## Ozone versus air: lung metabolites in mice (Mus musculus) on plain drinking water (positive ion mode)

Male C57BL/6J mice on plain drinking water breathed either 2 ppm ozone or ambient air for three hours. Lungs were collected 24 hours later and profiled by positive-mode LC-MS/MS. Ozone is a reactive oxidant gas that damages the airway epithelium and can trigger asthma-like airway hyperresponsiveness.

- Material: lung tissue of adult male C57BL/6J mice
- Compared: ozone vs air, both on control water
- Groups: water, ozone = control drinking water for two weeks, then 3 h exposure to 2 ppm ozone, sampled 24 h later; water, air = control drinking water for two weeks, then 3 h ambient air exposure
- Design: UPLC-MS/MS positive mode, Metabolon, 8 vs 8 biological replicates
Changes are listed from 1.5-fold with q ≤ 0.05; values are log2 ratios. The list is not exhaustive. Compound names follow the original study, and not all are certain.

Of 153 compounds tested, 13 were higher and 17 lower in “water, ozone” than in “water, air”.

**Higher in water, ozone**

| name | log2 ratio | consistent replicates | q |
| --- | --- | --- | --- |
| 11-Dehydrocorticosterone | +2.4 | 8/8 | 0.0002 |
| Corticosterone | +2.4 | 8/8 | 3e-05 |
| gamma-Glutamyl-epsilon-lysine | +1.3 | 8/8 | 5e-09 |
| N-Acetyl-beta-alanine | +1.0 | 8/8 | 0.0007 |
| 1-Methylhistidine | +1.0 | 8/8 | 1e-06 |
| 2-Aminooctanoic acid | +1.0 | 8/8 | 2e-05 |
| CAR 14:0 | +0.9 | 8/8 | 0.002 |
| CAR 18:1 | +0.8 | 8/8 | 0.006 |
| Hydroxybutyrylcarnitine (tentative) | +0.8 | 8/8 | 9e-05 |
| Citrulline | +0.8 | 8/8 | 6e-06 |
| MG 18:0 | +0.8 | 8/8 | 0.02 |
| Valylglycine | +0.7 | 8/8 | 0.0008 |
| N6-Succinyladenosine | +0.6 | 8/8 | 0.002 |

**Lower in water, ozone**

| molecule | log2 ratio | consistent replicates | q |
| --- | --- | --- | --- |
| 3'-CMP | -3.4 | 8/8 | 3e-11 |
| Xanthosine | -2.1 | 8/8 | 1e-06 |
| 4-Guanidinobutanoic acid | -1.6 | 8/8 | 1e-05 |
| Indolepropionic acid | -1.5 | 5/7 | 0.02 |
| Imidazolepropionic acid | -1.5 | 8/8 | 9e-05 |
| 1-Methylguanosine | -1.5 | 8/8 | 4e-08 |
| Pyroglutamine (tentative) | -1.3 | 8/8 | 2e-07 |
| Stachydrine | -1.2 | 8/8 | 9e-07 |
| Trigonelline | -1.0 | 8/8 | 7e-07 |
| 3-Ureidopropionic acid | -1.0 | 8/8 | 0.004 |
| 3-Methylglutarylcarnitine | -0.9 | 7/7 | 0.007 |
| N6-Methyladenosine | -0.8 | 7/7 | 0.04 |
| Glutarylcarnitine | -0.8 | 8/8 | 0.0006 |
| N2-Acetyllysine | -0.8 | 8/8 | 1e-06 |
| ADMA or SDMA | -0.6 | 8/8 | 8e-07 |
| N-Acetylglutamic acid | -0.6 | 8/8 | 0.0008 |
| Pseudouridine | -0.6 | 8/8 | 2e-05 |

The glucocorticoids corticosterone and 11-dehydrocorticosterone rise more than five-fold, in line with a systemic stress response to ozone. Ribonucleotide and nucleoside breakdown products fall, most strongly 3'-CMP, along with xanthosine and 1-methylguanosine. Indolepropionic and imidazolepropionic acids, which are made by gut bacteria, are also lower; because lung holds blood, circulating metabolites contribute to these changes.